DJP1 (DnaJ-like protein 1) in Saccharomyces cerevisiae

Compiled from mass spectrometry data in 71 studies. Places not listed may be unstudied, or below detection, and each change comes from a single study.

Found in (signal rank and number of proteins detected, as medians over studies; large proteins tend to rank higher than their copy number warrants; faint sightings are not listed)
- cultured cells [#1300 of 3300 (65 studies, middle half 970 to 1600)]
- colonies [#1300 of 2500 (1 study)]
- meiotic cells [#1400 of 2600 (1 study)]

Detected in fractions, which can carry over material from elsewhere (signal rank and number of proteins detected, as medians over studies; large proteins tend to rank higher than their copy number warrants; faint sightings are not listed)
- cultured cells, ER membranes, Rtn1 immunoisolation [#190 of 1600 (1 study)]
- cultured cells, carbonate-washed membranes [#820 of 2900 (1 study)]
- cultured cells, nucleus [#1000 of 3400 (1 study)]
- cultured cells, crude membranes [#1000 of 3500 (1 study)]

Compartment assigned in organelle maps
- endoplasmic reticulum (UniProt gives cytoplasm) [yeast cells]

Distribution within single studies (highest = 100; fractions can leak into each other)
- fractions of cultured cells: ER membranes, Rtn1 immunoisolation 100, carbonate-washed membranes 16, crude membranes 12, whole 12
- fractions of cultured cells: 3,000 g pellet 100, 6,000 g pellet 96, 1,000 g pellet 91, 12,000 g pellet 60, down to 78,000 g pellet 3

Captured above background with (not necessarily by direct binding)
- ALFA-tagged Lcb1 lacking transmembrane helix 1 pull-down vs untagged control pull-down [anti-ALFA pull-downs from Saccharomyces cerevisiae cells]: 3.7× (n=3)

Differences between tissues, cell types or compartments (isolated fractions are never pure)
- Elo3-isolated ER membranes vs whole cell lysate [Saccharomyces cerevisiae cells expressing Elo3 bait grown in SCD complete medium]: 1.3× higher (n=3)

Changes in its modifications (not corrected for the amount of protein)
- S135 phosphorylation (P40564): nitrogen starvation vs exponential growth, wild type [Saccharomyces cerevisiae wild-type cells grown in synthetic dextrose complete medium]: 1.7× lower (n=6)
- S168 phosphorylation (P40564): starvation vs exponential growth [Saccharomyces cerevisiae BY4741 cells]: 4.8× lower (n=2)